**Chlorocebus sabaeus CWF19 like cell cycle control factor 1 (CWF19L1)**

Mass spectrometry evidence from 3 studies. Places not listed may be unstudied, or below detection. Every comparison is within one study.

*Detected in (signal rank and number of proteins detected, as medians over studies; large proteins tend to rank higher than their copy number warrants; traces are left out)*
- Vero E6 cells (Chlorocebus sabaeus with Severe acute respiratory syndrome coronavirus 2): no. 900 of 5200 (2 studies, 440 to 1400)
- Vero E6 cells: no. 1000 of 5100 (2 studies, 420 to 1600)
- COS-7 cells: no. 2700 of 7900 (1 study)